## ZDHHC7 hole-mutant versus wild-type probe labelling in human HEK293T cells

ZDHHC7 is a Golgi-resident palmitoyl transferase. HEK293T cells overexpressing wild-type ZDHHC7 or an L57G 'hole' mutant were labelled with an alkyne-tagged fatty acid probe with a 20-atom chain carrying a bulky 'bump' that only the mutant uses efficiently. Probe-tagged proteins were clicked to biotin, enriched and quantified, so proteins higher with the mutant are candidate ZDHHC7 substrates.

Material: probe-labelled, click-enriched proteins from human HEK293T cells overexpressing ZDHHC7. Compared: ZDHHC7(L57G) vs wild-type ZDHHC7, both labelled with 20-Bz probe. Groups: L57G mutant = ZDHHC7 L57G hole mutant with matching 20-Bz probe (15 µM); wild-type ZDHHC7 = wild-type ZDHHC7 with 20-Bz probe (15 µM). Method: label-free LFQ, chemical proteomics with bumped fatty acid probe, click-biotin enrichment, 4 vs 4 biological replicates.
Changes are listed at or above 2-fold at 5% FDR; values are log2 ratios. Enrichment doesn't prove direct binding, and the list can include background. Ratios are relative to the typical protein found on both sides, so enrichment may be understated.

Of 1109 proteins tested, 44 were enriched.

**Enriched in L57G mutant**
- STX5 [+2.1, 4/4 agree, q=0.002]
- ARL1 [+1.8, 4/4 agree, q=0.01]
- SURF4 [+1.7, 4/4 agree, q=0.002]
- NUDT11 [+1.6, 4/4 agree, q=0.0008]
- NDC1 [+1.6, 4/4 agree, q=0.004]
- CERS2 [+1.6, 4/4 agree, q=0.0001]
- OSTC [+1.5, 4/4 agree, q=0.04]
- PLSCR1 [+1.5, 4/4 agree, q=0.0001]
- SEC22B [+1.4, 4/4 agree, q=0.005]
- SERINC1 [+1.3, 4/4 agree, q=6e-06]
- RER1 [+1.3, 4/4 agree, q=0.0005]
- PRAF2 [+1.3, 4/4 agree, q=0.0005]
- TMEM230 [+1.2, 4/4 agree, q=0.0002]
- IFITM1/IFITM2/IFITM3 [+1.2, 4/4 agree, q=0.0005]
- NDUFB7 [+1.2, 4/4 agree, q=0.01]
- MBLAC2 [+1.2, 4/4 agree, q=0.005]
- SCAMP4 [+1.2, 4/4 agree, q=0.02]
- TMEM33 [+1.1, 4/4 agree, q=0.0001]
- RCE1 [+1.1, 4/4 agree, q=0.005]
- ABHD17B [+1.1, 4/4 agree, q=0.001]
- EI24 [+1.1, 4/4 agree, q=0.0005]
- NDUFA8 [+1.1, 4/4 agree, q=0.001]
- SCAMP2 [+1.1, 4/4 agree, q=0.001]
- TIMM8B [+1.0, 4/4 agree, q=0.0005]
- HSDL1 [+1.0, 4/4 agree, q=0.0002]
- DERL1 [+1.0, 4/4 agree, q=0.0009]

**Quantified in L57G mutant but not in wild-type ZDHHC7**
- FAM177A1 [4/4 replicates]
- GDPD1 [4/4 replicates]
- TMEM201 [4/4 replicates]
- VKORC1L1 [4/4 replicates]
- HINT3 [4/4 replicates]
- JAGN1 [4/4 replicates]
- SYNGR2 [4/4 replicates]
- TMEM59 [4/4 replicates]
- RFT1 [4/4 replicates]
- CDIP1 [4/4 replicates]
- SLC6A15 [4/4 replicates]
- GPR89B/GPR89A [4/4 replicates]
- DNM1L [4/4 replicates]
- CLPTM1L [4/4 replicates]
- ANGEL1 [4/4 replicates]
- VMP1 [4/4 replicates]
- GPR180 [4/4 replicates]
- TMEM11 [4/4 replicates]

Early secretory-pathway proteins are prominent, including STX5, SURF4, SEC22B, RER1 and ARL1, along with the depalmitoylase ABHD17B. A few mitochondrial proteins such as NDUFB7 and TIMM8B are also enriched and may be less specific hits.